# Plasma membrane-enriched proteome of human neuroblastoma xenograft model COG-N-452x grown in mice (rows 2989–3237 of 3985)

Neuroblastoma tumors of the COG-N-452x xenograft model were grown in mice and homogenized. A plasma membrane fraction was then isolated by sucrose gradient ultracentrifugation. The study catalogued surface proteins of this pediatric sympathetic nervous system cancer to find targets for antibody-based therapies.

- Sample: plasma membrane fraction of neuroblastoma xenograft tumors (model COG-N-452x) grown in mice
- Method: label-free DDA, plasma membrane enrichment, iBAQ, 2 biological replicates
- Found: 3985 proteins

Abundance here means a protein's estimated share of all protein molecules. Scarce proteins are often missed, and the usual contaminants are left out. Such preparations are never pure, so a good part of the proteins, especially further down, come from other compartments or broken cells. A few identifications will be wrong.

2989. Translation initiation factor eIF2B subunit epsilon (EIF2B5) — 5.7 ppm, annotated in: cytoplasm and cytosol
2990. Complex I assembly factor TMEM126B, mitochondrial (TMEM126B) — 5.7 ppm, seen in 1 of 2, annotated in: mitochondrion
2991. Sarcolemmal membrane-associated protein (SLMAP) — 5.6 ppm, annotated in: cell membrane and sarcolemma
2992. Mannosyl-oligosaccharide 1,2-alpha-mannosidase IA (MAN1A1) — 5.6 ppm, annotated in: Golgi
2993. Vacuolar protein sorting-associated protein 4A (VPS4A) — 5.6 ppm, annotated in: late endosome membrane and midbody
2994. Echinoderm microtubule-associated protein-like 4 (EML4) — 5.6 ppm, annotated in: cytoplasm and cytoskeleton
2995. Transcriptional regulator QRICH1 (QRICH1) — 5.6 ppm, seen in 1 of 2, annotated in: nucleus and cytoplasm
2996. Endoplasmic reticulum mannosyl-oligosaccharide 1,2-alpha-mannosidase (MAN1B1) — 5.6 ppm, seen in 1 of 2, annotated in: endoplasmic reticulum
2997. EMILIN-3 (EMILIN3) — 5.6 ppm, seen in 1 of 2, annotated in: secreted and extracellular space
2998. Iron-sulfur clusters transporter ABCB7, mitochondrial (ABCB7) — 5.6 ppm, seen in 1 of 2, annotated in: mitochondrion
2999. UV excision repair protein RAD23 homolog A (RAD23A) — 5.6 ppm, seen in 1 of 2, annotated in: nucleus
3000. Phosphatidylinositol-binding clathrin assembly protein (PICALM) — 5.6 ppm, annotated in: cell membrane and membrane
3001. Golgi resident protein GCP60 (ACBD3) — 5.6 ppm, annotated in: Golgi and mitochondrion
3002. Armadillo repeat-containing X-linked protein 1 (ARMCX1) — 5.6 ppm, annotated in: mitochondrion
3003. Target of rapamycin complex subunit LST8 (MLST8) — 5.5 ppm, annotated in: lysosome and cytoplasm
3004. Calmin (CLMN) — 5.5 ppm, annotated in: membrane
3005. Complex I intermediate-associated protein 30, mitochondrial (NDUFAF1) — 5.5 ppm, seen in 1 of 2, annotated in: mitochondrion
3006. Chondroitin sulfate N-acetylgalactosaminyltransferase 2 (CSGALNACT2) — 5.5 ppm, annotated in: Golgi
3007. Deoxycytidine kinase (DCK) — 5.5 ppm, seen in 1 of 2, annotated in: nucleus
3008. Alpha-N-acetylgalactosaminide alpha-2,6-sialyltransferase 5 (ST6GALNAC5) — 5.5 ppm, seen in 1 of 2, annotated in: Golgi
3009. Chondroitin sulfate synthase 1 (CHSY1) — 5.5 ppm, annotated in: Golgi and secreted
3010. Leucine-rich repeat transmembrane protein CCDC168 (CCDC168) — 5.5 ppm, seen in 1 of 2, annotated in: membrane
3011. Sortilin-related receptor (SORL1) — 5.5 ppm, annotated in: Golgi and endosome membrane
3012. Large ribosomal subunit protein uL3m (MRPL3) — 5.5 ppm, seen in 1 of 2, annotated in: mitochondrion
3013. Mitochondrial chaperone BCS1 (BCS1L) — 5.5 ppm, seen in 1 of 2, annotated in: mitochondrion
3014. VWFA and cache domain-containing protein 1 (CACHD1) — 5.5 ppm, annotated in: membrane
3015. Regulator of chromosome condensation (RCC1) — 5.5 ppm, seen in 1 of 2, annotated in: nucleus and chromosome
3016. Epidermal growth factor receptor substrate 15 (EPS15) — 5.5 ppm, annotated in: cytoplasm and cell membrane
3017. Translation initiation factor eIF2B subunit beta (EIF2B2) — 5.5 ppm, seen in 1 of 2, annotated in: cytoplasm and cytosol
3018. Rhomboid-related protein 4 (RHBDD1) — 5.5 ppm, seen in 1 of 2, annotated in: endoplasmic reticulum and mitochondrion
3019. Tyrosine-protein phosphatase non-receptor type 9 (PTPN9) — 5.5 ppm, seen in 1 of 2, annotated in: cytoplasm
3020. H(+)/Cl(-) exchange transporter 4 (CLCN4) — 5.4 ppm, annotated in: early endosome membrane and late endosome membrane
3021. Ubiquitin-conjugating enzyme E2 J1 (UBE2J1) — 5.4 ppm, annotated in: endoplasmic reticulum
3022. Synapse-associated protein 1 (SYAP1) — 5.4 ppm, seen in 1 of 2, annotated in: cytoplasm and perinuclear region
3023. Glycoprotein endo-alpha-1,2-mannosidase-like protein (MANEAL) — 5.4 ppm, seen in 1 of 2, annotated in: Golgi
3024. Kinetochore protein Spc24 (SPC24) — 5.4 ppm, seen in 1 of 2, annotated in: nucleus and chromosome
3025. Peroxisomal membrane protein PMP34 (SLC25A17) — 5.4 ppm, seen in 1 of 2, annotated in: cytoplasm and peroxisome
3026. Axin interactor, dorsalization-associated protein (AIDA) — 5.4 ppm
3027. Lysosomal alpha-mannosidase (MAN2B1) — 5.4 ppm, annotated in: lysosome
3028. Vinculin (VCL) — 5.4 ppm, annotated in: cell membrane and cell junction
3029. Metastasis-associated protein MTA2 (MTA2) — 5.4 ppm, seen in 1 of 2, annotated in: nucleus
3030. BOS complex subunit TMEM147 (TMEM147) — 5.4 ppm, seen in 1 of 2, annotated in: endoplasmic reticulum and nucleus
3031. Rab GTPase-activating protein 1 (RABGAP1) — 5.3 ppm, seen in 1 of 2, annotated in: cytoplasm and cytosol
3032. SH2 domain-containing protein 3C (SH2D3C) — 5.3 ppm, annotated in: cytoplasm and cell membrane
3033. Protein phosphatase 1 regulatory subunit 21 (PPP1R21) — 5.3 ppm, seen in 1 of 2, annotated in: early endosome
3034. Isocitrate dehydrogenase [NAD] subunit beta, mitochondrial (IDH3B) — 5.3 ppm, seen in 1 of 2, annotated in: mitochondrion
3035. GTPase-activating protein and VPS9 domain-containing protein 1 (GAPVD1) — 5.3 ppm, annotated in: membrane and endosome
3036. Xaa-Arg dipeptidase (PM20D2) — 5.3 ppm, seen in 1 of 2
3037. Aflatoxin B1 aldehyde reductase member 2 (AKR7A2/AKR7L) — 5.3 ppm, seen in 1 of 2, annotated in: mitochondrion and Golgi
3038. G1/S-specific cyclin-D1 (CCND1) — 5.3 ppm, seen in 1 of 2, annotated in: nucleus and cytoplasm
3039. Kinesin-like protein KIF1A (KIF1A) — 5.3 ppm, annotated in: cytoplasm and cytoskeleton
3040. Protocadherin-17 (PCDH17) — 5.3 ppm, annotated in: cell membrane
3041. RUN and FYVE domain-containing protein 1 (RUFY1) — 5.2 ppm, annotated in: early endosome membrane
3042. Death-associated protein kinase 1 (DAPK1) — 5.2 ppm, seen in 1 of 2, annotated in: cytoplasm and cytoskeleton
3043. Peroxisomal membrane protein 11B (PEX11B) — 5.2 ppm, seen in 1 of 2, annotated in: peroxisome
3044. DNA mismatch repair protein Msh6 (MSH6) — 5.1 ppm, annotated in: nucleus and chromosome
3045. CHRNA7-FAM7A fusion protein (CHRFAM7A/CHRNA7) — 5.1 ppm, seen in 1 of 2, annotated in: membrane
3046. Low-density lipoprotein receptor (LDLR) — 5.1 ppm, annotated in: cell membrane and membrane
3047. Interferon regulatory factor 2-binding protein 1 (IRF2BP1) — 5.1 ppm, seen in 1 of 2, annotated in: nucleus
3048. CTP synthase 2 (CTPS2) — 5.1 ppm
3049. Zinc transporter ZIP1 (SLC39A1) — 5.1 ppm, seen in 1 of 2, annotated in: cell membrane and endoplasmic reticulum
3050. Gephyrin (GPHN) — 5.1 ppm, annotated in: postsynaptic cell membrane and cell membrane
3051. Transmembrane protein 87B (TMEM87B) — 5.1 ppm, seen in 1 of 2, annotated in: Golgi
3052. Endothelial differentiation-related factor 1 (EDF1) — 5.1 ppm, seen in 1 of 2, annotated in: cytoplasm and nucleus
3053. Adhesion G protein-coupled receptor L1 (ADGRL1) — 5.1 ppm, annotated in: cell membrane and cell projection
3054. Acetyl-CoA carboxylase 1 (ACACA) — 5 ppm, annotated in: cytoplasm and cytosol
3055. Gamma-adducin (ADD3) — 5 ppm, annotated in: cytoplasm and cytoskeleton
3056. Ubiquitin carboxyl-terminal hydrolase 39 (USP39) — 5 ppm, annotated in: nucleus
3057. Small ribosomal subunit protein mS29 (DAP3) — 5 ppm, annotated in: mitochondrion
3058. Vigilin (HDLBP) — 5 ppm, annotated in: cytoplasm and nucleus
3059. Synaptotagmin-like protein 4 (SYTL4) — 5 ppm, seen in 1 of 2, annotated in: membrane and cell membrane
3060. Vacuolar-sorting protein SNF8 (SNF8) — 5 ppm, seen in 1 of 2, annotated in: cytoplasm and endosome membrane
3061. Katanin p60 ATPase-containing subunit A-like 1 (KATNAL1) — 5 ppm, seen in 1 of 2, annotated in: cytoplasm and cytoskeleton
3062. Negative elongation factor E (NELFE) — 5 ppm, seen in 1 of 2, annotated in: nucleus and chromosome
3063. Ral GTPase-activating protein subunit alpha-1 (RALGAPA1) — 5 ppm, annotated in: cytoplasm and nucleus
3064. Selenide, water dikinase 1 (SEPHS1) — 5 ppm, seen in 1 of 2, annotated in: cell membrane and nucleus
3065. C-Jun-amino-terminal kinase-interacting protein 3 (MAPK8IP3) — 5 ppm, annotated in: cytoplasm and Golgi
3066. Cyclin-dependent kinase 16 (CDK16) — 5 ppm, seen in 1 of 2, annotated in: cytoplasm and cytoplasmic vesicle
3067. Mitochondrial dynamics protein MIEF1 (MIEF1) — 5 ppm, annotated in: mitochondrion
3068. Legumain (LGMN) — 4.9 ppm, annotated in: lysosome
3069. Centrin-2 (CETN2) — 4.9 ppm, seen in 1 of 2, annotated in: cytoplasm and cytoskeleton
3070. Dihydrolipoyllysine-residue succinyltransferase component of 2-oxoglutarate dehydrogenase complex, mitochondrial (DLST) — 4.9 ppm, seen in 1 of 2, annotated in: mitochondrion and nucleus
3071. Nucleoprotein TPR (TPR) — 4.8 ppm, annotated in: nucleus and nuclear pore complex
3072. Dihydroorotate dehydrogenase (quinone), mitochondrial (DHODH) — 4.8 ppm, annotated in: mitochondrion
3073. Cytosolic 5'-nucleotidase 3A (NT5C3A) — 4.8 ppm, seen in 1 of 2, annotated in: cytoplasm and endoplasmic reticulum
3074. H(+)/Cl(-) exchange transporter 5 (CLCN5) — 4.8 ppm, seen in 1 of 2, annotated in: Golgi and endosome membrane
3075. Galactocerebrosidase (GALC) — 4.8 ppm, seen in 1 of 2, annotated in: lysosome
3076. Protein 4.2 (EPB42) — 4.8 ppm, seen in 1 of 2, annotated in: cell membrane and cytoplasm
3077. Translation initiation factor eIF2B subunit delta (EIF2B4) — 4.8 ppm, annotated in: cytoplasm and cytosol
3078. Cullin-1 (CUL1) — 4.8 ppm
3079. Glutamate-rich WD repeat-containing protein 1 (GRWD1) — 4.8 ppm, seen in 1 of 2, annotated in: nucleus and nucleolus
3080. Phospholipid-transporting ATPase ABCA1 (ABCA1) — 4.8 ppm, annotated in: cell membrane and endosome
3081. MMS19 nucleotide excision repair protein homolog (MMS19) — 4.7 ppm, seen in 1 of 2, annotated in: nucleus and cytoplasm
3082. Protein Niban 2 (NIBAN2) — 4.7 ppm, annotated in: cytoplasm and cytosol
3083. Tyrosine-protein phosphatase non-receptor type substrate 1 (SIRPA) — 4.7 ppm, annotated in: membrane
3084. Plexin-B1 (PLXNB1) — 4.7 ppm, annotated in: cell membrane and secreted
3085. T-complex protein 11-like protein 1 (TCP11L1) — 4.7 ppm, seen in 1 of 2
3086. Partner of Y14 and mago (PYM1) — 4.7 ppm, annotated in: cytoplasm and nucleus
3087. Leucine-rich repeat and calponin homology domain-containing protein 4 (LRCH4) — 4.7 ppm, annotated in: cell membrane
3088. Protein O-GlcNAcase (OGA) — 4.7 ppm, annotated in: nucleus and cytoplasm
3089. Ornithine aminotransferase, mitochondrial (OAT) — 4.7 ppm, seen in 1 of 2, annotated in: mitochondrion
3090. Neurotrypsin (PRSS12) — 4.7 ppm, annotated in: secreted
3091. Rab3 GTPase-activating protein non-catalytic subunit (RAB3GAP2) — 4.6 ppm, annotated in: cytoplasm and endoplasmic reticulum
3092. Thymidylate kinase (DTYMK) — 4.6 ppm, seen in 1 of 2
3093. CMP-sialic acid transporter (SLC35A1) — 4.6 ppm, annotated in: Golgi
3094. Neuronal pentraxin-2 (NPTX2) — 4.6 ppm, seen in 1 of 2, annotated in: secreted
3095. Protein FRG1 (FRG1) — 4.6 ppm, seen in 1 of 2, annotated in: nucleus and cajal body
3096. SEC23-interacting protein (SEC23IP) — 4.6 ppm, annotated in: cytoplasmic vesicle and copii-coated vesicle membrane
3097. Nicotinamide/nicotinic acid mononucleotide adenylyltransferase 2 (NMNAT2) — 4.6 ppm, seen in 1 of 2, annotated in: Golgi and cytoplasmic vesicle membrane
3098. Arf-GAP with GTPase, ANK repeat and PH domain-containing protein 3 (AGAP3) — 4.6 ppm, annotated in: cytoplasm
3099. Phosphatidate cytidylyltransferase, mitochondrial (TAMM41) — 4.6 ppm, seen in 1 of 2, annotated in: mitochondrion
3100. Leucine-rich repeat and immunoglobulin-like domain-containing nogo receptor-interacting protein 2 (LINGO2) — 4.6 ppm, seen in 1 of 2, annotated in: membrane
3101. Sorting nexin-18 (SNX18) — 4.6 ppm, annotated in: endomembrane system and endosome membrane
3102. Enoyl-CoA delta isomerase 1, mitochondrial (ECI1) — 4.6 ppm, seen in 1 of 2, annotated in: mitochondrion
3103. Leucine-rich repeat and fibronectin type-III domain-containing protein 3 (LRFN3) — 4.6 ppm, seen in 1 of 2, annotated in: cell membrane and cell projection
3104. GATOR2 complex protein MIOS (MIOS) — 4.6 ppm, annotated in: lysosome
3105. Anion exchange protein 2 (SLC4A2) — 4.5 ppm, annotated in: apical cell membrane and basolateral cell membrane
3106. Adenosine 5'-monophosphoramidase HINT3 (HINT3) — 4.5 ppm, seen in 1 of 2, annotated in: cytoplasm and nucleus
3107. Limb region 1 protein homolog (LMBR1) — 4.5 ppm, seen in 1 of 2, annotated in: membrane
3108. Transportin-3 (TNPO3) — 4.5 ppm, annotated in: nucleus and cytoplasm
3109. pre-rRNA 2'-O-ribose RNA methyltransferase FTSJ3 (FTSJ3) — 4.5 ppm, seen in 1 of 2, annotated in: nucleus and nucleolus
3110. Queuosine 5'-phosphate N-glycosylase/hydrolase (QNG1) — 4.5 ppm, seen in 1 of 2
3111. Citron Rho-interacting kinase (CIT) — 4.5 ppm, seen in 1 of 2, annotated in: cytoplasm
3112. Divergent protein kinase domain 2A (DIPK2A) — 4.5 ppm, annotated in: cytoplasmic vesicle and copi-coated vesicle
3113. Multiple epidermal growth factor-like domains protein 9 (MEGF9) — 4.5 ppm, annotated in: membrane
3114. GTP-binding protein 4 (GTPBP4) — 4.5 ppm, annotated in: nucleus and nucleolus
3115. Junctional adhesion molecule B (JAM2) — 4.5 ppm, seen in 1 of 2, annotated in: cell membrane and cell junction
3116. Serum paraoxonase/lactonase 3 (PON3) — 4.5 ppm, seen in 1 of 2, annotated in: secreted and extracellular space
3117. A-type potassium channel modulatory protein DPP6 (DPP6) — 4.5 ppm, annotated in: cell membrane
3118. Negative elongation factor A (NELFA) — 4.5 ppm, seen in 1 of 2, annotated in: nucleus
3119. Ubiquitin carboxyl-terminal hydrolase 30 (USP30) — 4.5 ppm, seen in 1 of 2, annotated in: mitochondrion
3120. Beta-hexosaminidase subunit beta (HEXB) — 4.5 ppm, seen in 1 of 2, annotated in: lysosome and cytoplasmic vesicle
3121. Zinc finger CCCH-type antiviral protein 1 (ZC3HAV1) — 4.5 ppm, seen in 1 of 2, annotated in: cytoplasm and nucleus
3122. Peroxisomal biogenesis factor 19 (PEX19) — 4.5 ppm, seen in 1 of 2, annotated in: cytoplasm and peroxisome
3123. Palmitoyltransferase ZDHHC5 (ZDHHC5) — 4.5 ppm, annotated in: cell membrane and synapse
3124. Ribosomal protein S6 kinase alpha-5 (RPS6KA5) — 4.5 ppm, seen in 1 of 2, annotated in: nucleus and cytoplasm
3125. 2',5'-phosphodiesterase 12 (PDE12) — 4.4 ppm, annotated in: mitochondrion
3126. Dynein axonemal assembly factor 5 (DNAAF5) — 4.4 ppm, annotated in: cytoplasm and dynein axonemal particle
3127. Ubiquitin-like modifier-activating enzyme 6 (UBA6) — 4.4 ppm
3128. Sister chromatid cohesion protein PDS5 homolog A (PDS5A) — 4.4 ppm, annotated in: nucleus
3129. Disabled homolog 2 (DAB2) — 4.4 ppm, annotated in: cytoplasm and cytoplasmic vesicle
3130. Cytotoxic granule associated RNA binding protein TIA1 (TIA1) — 4.4 ppm, seen in 1 of 2, annotated in: nucleus and cytoplasm
3131. Integrator complex assembly factor BRAT1 (BRAT1) — 4.4 ppm, seen in 1 of 2, annotated in: nucleus and cytoplasm
3132. Deoxynucleoside triphosphate triphosphohydrolase SAMHD1 (SAMHD1) — 4.4 ppm, seen in 1 of 2, annotated in: nucleus and chromosome
3133. Melanoma-associated antigen 10 (MAGEA10) — 4.4 ppm, seen in 1 of 2, annotated in: nucleus
3134. Protein DDI1 homolog 2 (DDI2) — 4.3 ppm, seen in 1 of 2, annotated in: cytoplasm and cytosol
3135. Transmembrane protein 120A (TMEM120A) — 4.3 ppm, seen in 1 of 2, annotated in: cell membrane and nucleus
3136. E3 ubiquitin-protein ligase MARCHF11 (MARCHF11) — 4.3 ppm, seen in 1 of 2, annotated in: cytoplasmic vesicle membrane
3137. Rho family-interacting cell polarization regulator 1 (RIPOR1) — 4.3 ppm, seen in 1 of 2, annotated in: cytoplasm and Golgi
3138. Dipeptidyl peptidase 1 (CTSC) — 4.3 ppm, seen in 1 of 2, annotated in: lysosome
3139. Phosphatidylinositol N-acetylglucosaminyltransferase subunit Q (PIGQ) — 4.3 ppm, annotated in: membrane
3140. SH3 domain-binding protein 4 (SH3BP4) — 4.3 ppm, seen in 1 of 2, annotated in: membrane and clathrin-coated pit
3141. Oxysterol-binding protein 1 (OSBP) — 4.3 ppm, annotated in: cytoplasm and cytosol
3142. Receptor-type tyrosine-protein phosphatase-like N (PTPRN) — 4.3 ppm, annotated in: membrane and cytoplasmic vesicle
3143. Protein O-mannosyl-transferase TMTC4 (TMTC4) — 4.3 ppm, annotated in: membrane and endoplasmic reticulum
3144. Ceruloplasmin (CP) — 4.3 ppm, annotated in: secreted
3145. Eukaryotic translation initiation factor 3 subunit A (EIF3A) — 4.3 ppm, annotated in: cytoplasm
3146. Dynamin-3 (DNM3) — 4.3 ppm, annotated in: cytoplasm and cytoskeleton
3147. Tyrosine-protein phosphatase non-receptor type 23 (PTPN23) — 4.3 ppm, annotated in: nucleus and cytoplasm
3148. Maspardin (SPG21) — 4.3 ppm, seen in 1 of 2, annotated in: cytoplasm and cytosol
3149. Serine/threonine-protein phosphatase 6 regulatory subunit 3 (PPP6R3) — 4.3 ppm, seen in 1 of 2, annotated in: cytoplasm and nucleus
3150. Zinc finger protein ubi-d4 (DPF2) — 4.2 ppm, seen in 1 of 2, annotated in: nucleus and cytoplasm
3151. Delta-sarcoglycan (SGCD) — 4.2 ppm, seen in 1 of 2, annotated in: cell membrane and sarcolemma
3152. E3 ubiquitin-protein ligase RNF130 (RNF130) — 4.2 ppm, annotated in: membrane and cytoplasm
3153. Thioredoxin domain-containing protein 16 (TXNDC16) — 4.2 ppm, seen in 1 of 2, annotated in: secreted and endoplasmic reticulum
3154. Synaptotagmin-2 (SYT2) — 4.2 ppm, annotated in: cytoplasmic vesicle and secretory vesicle
3155. Transmembrane protein 209 (TMEM209) — 4.2 ppm, seen in 1 of 2, annotated in: membrane and nucleus
3156. Tripartite motif-containing protein 2 (TRIM2) — 4.2 ppm, annotated in: cytoplasm
3157. DCN1-like protein 1 (DCUN1D1) — 4.2 ppm, seen in 1 of 2, annotated in: nucleus and cytoplasm
3158. ATP-binding cassette sub-family F member 3 (ABCF3) — 4.2 ppm, seen in 1 of 2
3159. TBC1 domain family member 15 (TBC1D15) — 4.2 ppm, seen in 1 of 2, annotated in: cytoplasm
3160. Paralemmin-3 (PALM3) — 4.2 ppm, seen in 1 of 2, annotated in: cytoplasm and cell membrane
3161. Pentraxin-related protein PTX3 (PTX3) — 4.2 ppm, seen in 1 of 2, annotated in: secreted
3162. Guanine nucleotide-binding protein-like 3 (GNL3) — 4.2 ppm, annotated in: nucleus and nucleolus
3163. Proline-, glutamic acid- and leucine-rich protein 1 (PELP1) — 4.2 ppm, seen in 1 of 2, annotated in: nucleus and nucleolus
3164. Multivesicular body subunit 12A (MVB12A) — 4.1 ppm, seen in 1 of 2, annotated in: cytoplasm and nucleus
3165. Structural maintenance of chromosomes protein 4 (SMC4) — 4.1 ppm, seen in 1 of 2, annotated in: nucleus and cytoplasm
3166. Tight junction protein 1 (TJP1) — 4.1 ppm, annotated in: cell membrane and cell junction
3167. Glycerol kinase (GK/GK3) — 4.1 ppm, annotated in: mitochondrion and nucleus
3168. Mitochondrial-processing peptidase subunit beta (PMPCB) — 4.1 ppm, annotated in: mitochondrion
3169. Telomeric repeat-binding factor 2-interacting protein 1 (TERF2IP) — 4.1 ppm, seen in 1 of 2, annotated in: nucleus and cytoplasm
3170. Copine-8 (CPNE8) — 4.1 ppm, seen in 1 of 2
3171. Nucleolar protein 10 (NOL10) — 4.1 ppm, seen in 1 of 2, annotated in: nucleus and nucleolus
3172. E3 ubiquitin-protein ligase MARCHF6 (MARCHF6) — 4.1 ppm, annotated in: endoplasmic reticulum
3173. Protein kinase C iota type (PRKCI) — 4.1 ppm, seen in 1 of 2, annotated in: cytoplasm and membrane
3174. Selenocysteine-specific elongation factor (EEFSEC) — 4.1 ppm, seen in 1 of 2, annotated in: cytoplasm and nucleus
3175. Mu-type opioid receptor (OPRM1) — 4.1 ppm, seen in 1 of 2, annotated in: cell membrane and cell projection
3176. Palmitoyl-protein thioesterase ABHD10, mitochondrial (ABHD10) — 4.1 ppm, seen in 1 of 2, annotated in: mitochondrion
3177. von Willebrand factor A domain-containing protein 3B (VWA3B) — 4.1 ppm, annotated in: cytoplasm
3178. DNA repair protein RAD50 (RAD50) — 4.1 ppm, annotated in: nucleus and chromosome
3179. A-kinase anchor protein 9 (AKAP9) — 4.1 ppm, annotated in: Golgi and cytoplasm
3180. Glomulin (GLMN) — 4.1 ppm, seen in 1 of 2
3181. Eukaryotic peptide chain release factor GTP-binding subunit ERF3B (GSPT2) — 4.1 ppm, seen in 1 of 2, annotated in: cytoplasm
3182. Sorting nexin-2 (SNX2) — 4 ppm, seen in 1 of 2, annotated in: early endosome membrane and cell projection
3183. Catenin delta-2 (CTNND2) — 4 ppm, annotated in: nucleus and cell junction
3184. TBC1 domain family member 20 (TBC1D20) — 4 ppm, seen in 1 of 2, annotated in: membrane
3185. Formin-like protein 2 (FMNL2) — 4 ppm, annotated in: cytoplasm
3186. Synapsin-2 (SYN2) — 4 ppm, annotated in: synapse
3187. SUN domain-containing ossification factor (SUCO) — 4 ppm, annotated in: rough endoplasmic reticulum membrane
3188. Collectin-12 (COLEC12) — 4 ppm, annotated in: membrane
3189. Exocyst complex component 2 (EXOC2) — 4 ppm, annotated in: midbody and midbody ring
3190. Cullin-4B (CUL4B) — 4 ppm, annotated in: cytoplasm and nucleus
3191. Neogenin (NEO1) — 4 ppm, seen in 1 of 2, annotated in: cell membrane
3192. Contactin-4 (CNTN4) — 4 ppm, annotated in: cell membrane and secreted
3193. Nectin-3 (NECTIN3) — 4 ppm, seen in 1 of 2, annotated in: cell membrane and postsynaptic cell membrane
3194. Exosome complex component RRP4 (EXOSC2) — 4 ppm, seen in 1 of 2, annotated in: cytoplasm and nucleus
3195. Cytoplasmic FMR1-interacting protein 1 (CYFIP1) — 4 ppm, annotated in: cytoplasm and perinuclear region
3196. SCY1-like protein 2 (SCYL2) — 4 ppm, annotated in: cytoplasmic vesicle and clathrin-coated vesicle
3197. Activin receptor type-2A (ACVR2A) — 4 ppm, seen in 1 of 2, annotated in: cell membrane
3198. Cell growth-regulating nucleolar protein (LYAR) — 4 ppm, seen in 1 of 2, annotated in: nucleus and nucleolus
3199. Myosin-1 (MYH1) — 4 ppm, seen in 1 of 2, annotated in: cytoplasm and myofibril
3200. Serine hydroxymethyltransferase, mitochondrial (SHMT2) — 4 ppm, seen in 1 of 2, annotated in: mitochondrion and cytoplasm
3201. Epsin-2 (EPN2) — 3.9 ppm, seen in 1 of 2, annotated in: cytoplasm and cytoplasmic vesicle
3202. tRNA N(3)-cytidine methyltransferase METTL2B (METTL2B/METTL2A) — 3.9 ppm, annotated in: cytoplasm
3203. Melanoma antigen preferentially expressed in tumors (PRAME) — 3.9 ppm, seen in 1 of 2, annotated in: nucleus and chromosome
3204. Methylthioribose-1-phosphate isomerase (MRI1) — 3.9 ppm, seen in 1 of 2, annotated in: nucleus and cytoplasm
3205. Girdin (CCDC88A) — 3.9 ppm, annotated in: cell membrane and cytoplasm
3206. DNA-directed RNA polymerase II subunit RPB2 (POLR2B) — 3.9 ppm, annotated in: nucleus
3207. Epithelial discoidin domain-containing receptor 1 (DDR1) — 3.9 ppm, seen in 1 of 2, annotated in: cell membrane and secreted
3208. Serine/threonine-protein kinase 4 (STK4) — 3.9 ppm, seen in 1 of 2, annotated in: cytoplasm and nucleus
3209. E3 ubiquitin-protein ligase TRIM13 (TRIM13) — 3.9 ppm, seen in 1 of 2, annotated in: endoplasmic reticulum
3210. Metastasis-associated protein MTA1 (MTA1) — 3.9 ppm, annotated in: nucleus and cytoplasm
3211. Probable ATP-dependent RNA helicase DDX46 (DDX46) — 3.9 ppm, seen in 1 of 2, annotated in: nucleus and cajal body
3212. Tumor necrosis factor receptor superfamily member 10B (TNFRSF10B) — 3.8 ppm, seen in 1 of 2, annotated in: membrane
3213. Rab GTPase-binding effector protein 1 (RABEP1) — 3.8 ppm, seen in 1 of 2, annotated in: cytoplasm and early endosome
3214. Leucine-rich repeat and fibronectin type III domain-containing protein 1 (LRFN1) — 3.8 ppm, annotated in: membrane and synapse
3215. Deoxyhypusine synthase (DHPS) — 3.8 ppm, seen in 1 of 2
3216. Amyloid-beta A4 precursor protein-binding family A member 2 (APBA2) — 3.8 ppm
3217. Protocadherin beta-7 (PCDHB7) — 3.8 ppm, seen in 1 of 2, annotated in: cell membrane
3218. 1-acyl-sn-glycerol-3-phosphate acyltransferase gamma (AGPAT3) — 3.8 ppm, seen in 1 of 2, annotated in: endoplasmic reticulum and nucleus
3219. Adenylate cyclase type 7 (ADCY7) — 3.8 ppm, seen in 1 of 2, annotated in: membrane
3220. Talin-2 (TLN2) — 3.8 ppm, annotated in: cytoplasm and cell junction
3221. Phosphoacetylglucosamine mutase (PGM3) — 3.8 ppm, seen in 1 of 2
3222. Serine/threonine-protein kinase Nek9 (NEK9) — 3.8 ppm, annotated in: cytoplasm and nucleus
3223. Adhesion G protein-coupled receptor A3 (ADGRA3) — 3.8 ppm, annotated in: membrane
3224. Phosphatidylglycerophosphatase and protein-tyrosine phosphatase 1 (PTPMT1) — 3.8 ppm, seen in 1 of 2, annotated in: mitochondrion
3225. Kinetochore protein Spc25 (SPC25) — 3.8 ppm, seen in 1 of 2, annotated in: nucleus and chromosome
3226. Mast/stem cell growth factor receptor Kit (KIT) — 3.8 ppm, annotated in: cell membrane and cytoplasm
3227. Leucine-rich repeat neuronal protein 3 (LRRN3) — 3.8 ppm, seen in 1 of 2, annotated in: membrane
3228. Tumor protein D52 (TPD52) — 3.8 ppm, seen in 1 of 2
3229. Solute carrier family 35 member E2B (SLC35E2B/SLC35E2A) — 3.7 ppm, seen in 1 of 2, annotated in: membrane
3230. ELKS/Rab6-interacting/CAST family member 1 (ERC1) — 3.7 ppm, annotated in: cytoplasm and cytoskeleton
3231. ADP-ribosylation factor-like protein 6 (ARL6) — 3.7 ppm, seen in 1 of 2, annotated in: cell projection and cilium membrane
3232. Exocyst complex component 5 (EXOC5) — 3.7 ppm, annotated in: cytoplasm and midbody
3233. Integrin alpha-5 (ITGA5) — 3.7 ppm, seen in 1 of 2, annotated in: cell membrane and cell junction
3234. CCA tRNA nucleotidyltransferase 1, mitochondrial (TRNT1) — 3.7 ppm, seen in 1 of 2, annotated in: mitochondrion and cytoplasm
3235. Protein O-mannosyl-transferase 1 (POMT1) — 3.7 ppm, seen in 1 of 2, annotated in: endoplasmic reticulum
3236. Palmitoyltransferase ZDHHC20 (ZDHHC20) — 3.7 ppm, seen in 1 of 2, annotated in: Golgi and cell membrane
3237. Protein zwilch homolog (ZWILCH) — 3.7 ppm, seen in 1 of 2, annotated in: chromosome and centromere